# Homo sapiens Glutathione S-transferase Mu 3 (GSTM3) (entries 1 to 238 of 952)

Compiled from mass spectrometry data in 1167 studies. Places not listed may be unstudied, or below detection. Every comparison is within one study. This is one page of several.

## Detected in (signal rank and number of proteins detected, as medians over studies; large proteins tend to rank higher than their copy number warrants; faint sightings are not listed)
* sperm	no. 12 of 2600 (9 studies, middle half 9 to 20)
* germinal vesicle oocytes	no. 21 of 6000 (1 study)
* 2-cell embryo	no. 28 of 6100 (1 study)
* prostate tumor orthograft (Homo sapiens with Mus musculus)	no. 30 of 3000 (1 study)
* mammary xenograft tumor (Homo sapiens with Mus musculus)	no. 55 of 8100 (1 study)
* oocytes	no. 28 of 1900 (1 study)
* T47D cells	no. 80 of 4300 (8 studies, middle half 70 to 86)
* seminal plasma	no. 40 of 780 (1 study)
* anterior lens capsule	no. 120 of 5500 (1 study)
* testis	no. 120 of 3900 (2 studies, 61 to 170)
* intestinal epithelial cell monolayers	no. 200 of 5500 (1 study)
* patient-derived tumoroids	no. 220 of 6600 (1 study)
* retina	no. 180 of 4100 (2 studies, 94 to 260)
* adipose tissue mast cells	no. 150 of 3000 (1 study)
* MDA-MB-415 cells	no. 180 of 4000 (1 study)
* NCI-H838 cells	no. 160 of 3100 (1 study)
* cultured adipocytes	no. 230 of 6000 (1 study)
* Ewing sarcoma xenograft tumors (Homo sapiens with Mus musculus)	no. 220 of 5600 (1 study)
* KURAMOCHI cells	no. 220 of 5100 (1 study)
* ovary	no. 190 of 3600 (2 studies, 160 to 220)
* olfactory bulb	no. 180 of 3000 (2 studies, 130 to 240)
* dentate gyrus	no. 240 of 4900 (1 study)
* articular chondrocytes	no. 290 of 7200 (1 study)
* semen	no. 120 of 1300 (2 studies, 30 to 220)
* blastocyst	no. 260 of 5800 (1 study)
* intestinal organoid monolayers (Homo sapiens with microbial community)	no. 280 of 6300 (1 study)
* HCC1937 cells	no. 220 of 4100 (1 study)
* prostate tumor xenograft	no. 140 of 1500 (1 study)
* brainstem	no. 230 of 4000 (1 study)
* stem cell-derived cardiomyocyte aggregates	no. 240 of 4000 (1 study)
* glioma stem cells	no. 330 of 7000 (3 studies, 250 to 1300)
* occipital cortex	no. 260 of 3800 (1 study)
* trigeminal ganglion	no. 210 of 2300 (1 study)
* H4 neuroglioma cells	no. 260 of 3500 (1 study)
* MCF7 cells	no. 290 of 4200 (35 studies, middle half 210 to 560)
* WM239A cells	no. 380 of 7200 (1 study)
* iPSC-derived midbrain dopaminergic neurons	no. 370 of 6800 (2 studies, 340 to 410)
* amygdala	no. 190 of 1700 (1 study)
* temporal lobe	no. 280 of 3800 (1 study)
* pancreatic duct-like organoids	no. 330 of 5200 (2 studies, 300 to 360)
* CA1 region of hippocampus	no. 350 of 5300 (1 study)
* brain organoids (Homo sapiens with Oropouche virus)	no. 350 of 5200 (1 study)
* LPS141 cells	no. 390 of 6600 (1 study)
* GP2d cells	no. 380 of 6200 (1 study)
* SK-BR-3 cells	no. 360 of 5600 (3 studies, 170 to 570)
* HCT-15 cells	no. 360 of 5400 (1 study)
* perirhinal cortex	no. 360 of 4900 (1 study)
* MDA-MB-231-LM2 cells	no. 390 of 5600 (1 study)
* left atrium	no. 380 of 5300 (1 study)
* parietal cortex	no. 320 of 3700 (1 study)
* A673 cells	no. 400 of 5900 (2 studies, 290 to 510)
* left ventricle	no. 390 of 5600 (4 studies, 320 to 610)
* 143B cells	no. 350 of 4500 (1 study)
* kidney tubulointerstitium	no. 430 of 6800 (1 study)
* pancreatic β-like cell spheroids	no. 260 of 2400 (1 study)
* iris	no. 280 of 2800 (1 study)
* enteroids	no. 430 of 6300 (1 study)
* seminal vesicle	no. 240 of 1800 (1 study)
* kidney cortex	no. 380 of 4600 (2 studies, 310 to 450)
* MCF7-TR cells	no. 320 of 3100 (1 study)
* interventricular septum	no. 420 of 5400 (1 study)
* endometrial organoids	no. 180 of 1100 (1 study)
* colon submucosa/wall	no. 310 of 3000 (1 study)
* DLD-1 cells	no. 380 of 4200 (8 studies, middle half 300 to 570)
* medulla oblongata	no. 310 of 2900 (1 study)
* skin dermal-epidermal junction	no. 180 of 920 (1 study)
* dorsolateral prefrontal cortex	no. 320 of 2800 (1 study)
* cholangiocytes	no. 520 of 7500 (1 study)
* myocardium	no. 320 of 2800 (1 study)
* pancreatic cancer cell lines	no. 360 of 3500 (1 study)
* frontal cortex	no. 360 of 3500 (6 studies, 280 to 610)
* lens	no. 180 of 880 (2 studies, 160 to 210)
* mammary epithelial and breast cancer cell lines	no. 400 of 4300 (1 study)
* temporal cortex	no. 430 of 4800 (2 studies, 220 to 630)
* entorhinal cortex	no. 430 of 4800 (1 study)
* MRC-5 cells (Homo sapiens with Simian adenovirus Y25 with Severe acute respiratory syndrome coronavirus 2)	no. 480 of 5900 (1 study)
* brain	no. 410 of 4300 (6 studies, 59 to 1100)
* cartilage	no. 160 of 620 (1 study)
* infrarenal aorta	no. 310 of 2300 (1 study)
* dental pulp	no. 190 of 870 (1 study)
* double-positive cells	no. 480 of 5800 (1 study)
* right atrium	no. 460 of 5200 (2 studies, 410 to 520)
* cerebral cortex	no. 480 of 5500 (5 studies, 250 to 1100)
* adrenal medulla	no. 320 of 2400 (1 study)
* brown adipocytes	no. 360 of 3100 (1 study)
* LNCaP AI cells	no. 540 of 6700 (1 study)
* substantia nigra	no. 380 of 3200 (4 studies, 280 to 1400)
* OVCAR-8 cells	no. 520 of 6000 (3 studies, 500 to 1500)
* jejunal enteroids	no. 550 of 6700 (1 study)
* sweat	no. 200 of 920 (2 studies, 190 to 220)
* iPSC-derived retinal pigment epithelium	no. 590 of 7600 (1 study)
* lymph node	no. 310 of 2000 (1 study)
* visceral adipose tissue	no. 330 of 2300 (3 studies, 190 to 540)
* AGS cells	no. 500 of 5300 (3 studies, 460 to 540)
* H1792 cells	no. 370 of 2900 (1 study)
* premotor cortex	no. 420 of 3700 (1 study)
* SW1990 cells	no. 580 of 7000 (1 study)
* colorectal cancer organoids	no. 550 of 6200 (3 studies, 270 to 1100)
* neurons	no. 530 of 5800 (1 study)
* middle temporal gyrus	no. 400 of 3200 (1 study)
* dermal interstitial fluid	no. 250 of 1300 (1 study)
* cartilage chondrocytes	no. 390 of 3100 (1 study)
* COR-L24 cells	no. 660 of 8500 (1 study)
* Hs68 cells	no. 240 of 1200 (1 study)
* OVSAHO cells	no. 500 of 5000 (1 study)
* pancreas	no. 480 of 4500 (5 studies, 200 to 780)
* MRC-5 cells	no. 430 of 3500 (3 studies, 400 to 630)
* ovarian carcinoma	no. 480 of 4400 (1 study)
* meninges	no. 380 of 2800 (2 studies, 280 to 490)
* LNCaP cells	no. 520 of 5000 (8 studies, middle half 380 to 690)
* cytotrophoblast progenitor cells	no. 410 of 2900 (1 study)
* cerebellum	no. 460 of 3700 (5 studies, 290 to 1000)
* pheochromocytoma cells	no. 460 of 3600 (1 study)
* GAMG cells	no. 630 of 7000 (2 studies, 360 to 900)
* HFFF2 cells (Homo sapiens with Human betaherpesvirus 5)	no. 630 of 6800 (1 study)
* type 2 skeletal muscle fibers	no. 330 of 1900 (1 study)
* endometrial stromal cells	no. 270 of 1300 (1 study)
* SNU-475 cells	no. 250 of 1000 (1 study)
* SK-N-BE(2)-C cells	no. 540 of 4700 (1 study)
* subcutaneous adipose tissue	no. 440 of 3100 (4 studies, 310 to 1300)
* SW1463 cells	no. 740 of 8600 (1 study)
* femoral artery	no. 480 of 3600 (1 study)
* anus	no. 410 of 2600 (1 study)
* retinal pigment epithelium	no. 680 of 7100 (1 study)
* tubulointerstitium	no. 290 of 1300 (1 study)
* teratoma	no. 480 of 3400 (1 study)
* Kasumi-1 cells	no. 550 of 4500 (3 studies, 330 to 1100)
* sensorimotor cortex	no. 460 of 3200 (1 study)
* right ventricle myocardium	no. 420 of 2600 (1 study)
* NCI-H660 cells	no. 810 of 9500 (1 study)
* right atrial appendage	no. 520 of 3900 (1 study)
* cardiac organoids	no. 610 of 5200 (2 studies, 210 to 1000)
* Huh1 cells	no. 640 of 5900 (2 studies, 620 to 660)
* telencephalic organoids	no. 650 of 5900 (1 study)
* LN-18 cells	no. 400 of 2300 (1 study)
* jejunal mucosa	no. 680 of 6400 (1 study)
* osteoblasts	no. 720 of 7100 (1 study)
* MCF7 and T47D cells	no. 740 of 7400 (1 study)
* SaOS-2 cells	no. 640 of 5400 (2 studies, 490 to 790)
* ovarian clear cell carcinoma cells	no. 680 of 6100 (1 study)
* pancreatic stroma	no. 640 of 5300 (1 study)
* thoracic aorta	no. 730 of 6800 (1 study)
* MEG-01 cells	no. 750 of 7300 (2 studies)
* epiretinal membrane	no. 300 of 1200 (1 study)
* kidney	no. 460 of 2700 (10 studies, middle half 340 to 960)
* skin	no. 520 of 3400 (11 studies, middle half 440 to 720)
* skeletal muscle	no. 410 of 2100 (17 studies, middle half 340 to 640)
* hippocampus	no. 580 of 4100 (4 studies, 300 to 1000)
* MFM223 and MDA-MB-231 cells	no. 740 of 6900 (1 study)
* exocrine pancreas	no. 680 of 5800 (2 studies, 520 to 840)
* synovial fibroblasts	no. 690 of 6000 (1 study)
* DKFZ-BT66 cells	no. 680 of 5700 (1 study)
* CHME3 cells	no. 550 of 3800 (1 study)
* olfactory neuroepithelial cells	no. 490 of 2900 (1 study)
* skin mast cells	no. 490 of 2900 (1 study)
* LM3 cells	no. 660 of 5300 (1 study)
* white matter	no. 410 of 2000 (6 studies, 180 to 560)
* Ishikawa cells	no. 670 of 5400 (2 studies, 460 to 890)
* type 1 skeletal muscle fibers	no. 400 of 1900 (1 study)
* high-grade glioma	no. 540 of 3500 (2 studies, 380 to 700)
* THP-1 macrophages (Homo sapiens with Vaccinia virus)	no. 790 of 7200 (1 study)
* HMC3 cells	no. 840 of 8200 (1 study)
* mitral valve	no. 510 of 3000 (1 study)
* MDA-MB-468 cells	no. 680 of 5400 (4 studies, 340 to 2100)
* adrenal gland	no. 740 of 6300 (3 studies, 600 to 1500)
* adipocytes	no. 580 of 3700 (2 studies, 480 to 670)
* melanoma	no. 810 of 7300 (3 studies, 810 to 1500)
* ARPE-19 cells	no. 780 of 6600 (2 studies, 670 to 890)
* osteosarcoma cells	no. 810 of 7100 (1 study)
* prostate	no. 490 of 2500 (3 studies, 92 to 770)
* Panc-1 cells	no. 720 of 5600 (8 studies, middle half 680 to 920)
* fibroblasts (Homo sapiens with Murine respirovirus)	no. 830 of 7300 (1 study)
* HEL92.1.7 cells	no. 740 of 5800 (1 study)
* paraganglioma	no. 580 of 3500 (1 study)
* dental pulp stem cells	no. 650 of 4400 (1 study)
* cancer-associated fibroblasts	no. 810 of 6700 (2 studies, 570 to 1000)
* CFPAC-1 cells	no. 470 of 2200 (2 studies, 420 to 520)
* Ewing sarcoma cells	no. 870 of 7300 (1 study)
* cerebral organoids	no. 740 of 5400 (9 studies, middle half 390 to 800)
* synovial membrane	no. 850 of 7000 (1 study)
* HMEC-1 cells	no. 590 of 3300 (1 study)
* dermal fibroblasts	no. 770 of 5700 (9 studies, middle half 660 to 1500)
* meningioma	no. 410 of 1600 (2 studies, 180 to 640)
* A-498 cells	no. 740 of 5300 (2 studies, 540 to 950)
* soleus muscle	no. 700 of 4700 (2 studies, 300 to 1100)
* Calu-3 cells (Homo sapiens with Severe acute respiratory syndrome coronavirus 2)	no. 880 of 7400 (4 studies, 450 to 1300)
* aortic valve	no. 640 of 3800 (1 study)
* fibroblasts (Homo sapiens with human cytomegalovirus)	no. 840 of 6600 (1 study)
* pancreatic tumor	no. 740 of 5100 (4 studies, 490 to 1000)
* lymph node perfusate	no. 400 of 1500 (1 study)
* SNU-387 cells	no. 820 of 6300 (2 studies, 300 to 1300)
* coronary artery smooth muscle cells	no. 620 of 3600 (2 studies, 430 to 810)
* jejunal enterocytes	no. 820 of 6200 (1 study)
* appendix	no. 470 of 2000 (1 study)
* urinary bladder	no. 580 of 3100 (2 studies, 330 to 840)
* choroid plexus organoids	no. 830 of 6300 (1 study)
* prostate cancer cells	no. 1000 of 9600 (1 study)
* kidney organoids	no. 650 of 3800 (2 studies, 570 to 730)
* SK-N-BE(2) cells	no. 860 of 6600 (2 studies, 820 to 900)
* left atrial appendage	no. 500 of 2200 (1 study)
* uterosacral ligament	no. 320 of 870 (1 study)
* glomeruli	no. 670 of 3800 (2 studies, 490 to 850)
* patient-derived glioblastoma cells	no. 690 of 4100 (1 study)
* DAOY cells	no. 830 of 5900 (2 studies, 570 to 1100)
* heart left ventricle	no. 610 of 3100 (5 studies, 350 to 900)
* pancreatic islets	no. 750 of 4700 (3 studies, 540 to 870)
* triple-negative breast cancer cells	no. 520 of 2300 (1 study)
* breast tumor	no. 700 of 4100 (7 studies, 240 to 1800)
* dermis	no. 560 of 2500 (2 studies, 410 to 700)
* colon organoids	no. 640 of 3300 (3 studies, 78 to 950)
* thyroid	no. 490 of 1900 (3 studies, 370 to 530)
* Huh7 cells	no. 950 of 7100 (10 studies, middle half 770 to 1800)
* glioblastoma	no. 640 of 3200 (7 studies, 250 to 1400)
* LS174T cells	no. 680 of 3500 (1 study)
* LM2 cells	no. 980 of 7400 (1 study)
* breast	no. 590 of 2600 (5 studies, 410 to 700)
* differentiated neural progenitor cells	no. 880 of 5900 (1 study)
* HepAD38 cells	no. 760 of 4400 (1 study)
* Purkinje cells	no. 670 of 3400 (1 study)
* motor cortex	no. 640 of 3000 (1 study)
* pericytes	no. 940 of 6500 (1 study)
* mesangial cells	no. 970 of 6800 (1 study)
* cerebellar cortex	no. 450 of 1500 (1 study)
* HCCLM3 cells	no. 900 of 5800 (1 study)
* cortical organoids	no. 830 of 4900 (4 studies, 490 to 1400)
* IGROV1 cells	no. 860 of 5200 (1 study)
* inner limiting membrane	no. 310 of 670 (1 study)
* granulosa cells	no. 750 of 4000 (4 studies, 550 to 990)
* left ventricle myocardium	no. 630 of 2700 (2 studies, 430 to 820)
* SK-N-BE(2) cells (Homo sapiens with Human alphaherpesvirus 3)	no. 900 of 5600 (1 study)
* HFFF-TERT fibroblasts (Homo sapiens with human cytomegalovirus)	no. 910 of 5800 (1 study)
* pancreatic ductal adenocarcinoma xenograft (Homo sapiens with Mus musculus)	no. 640 of 2800 (1 study)
* muscle-tendon tissue	no. 660 of 3000 (1 study)
* differentiated neurons	no. 690 of 3200 (1 study)
* Tig120 fibroblasts	no. 720 of 3500 (1 study)
* MEL202 R625G-DEG cells	no. 1100 of 7900 (1 study)
* heart	no. 650 of 2800 (5 studies, 370 to 750)
* endometrium	no. 780 of 4000 (1 study)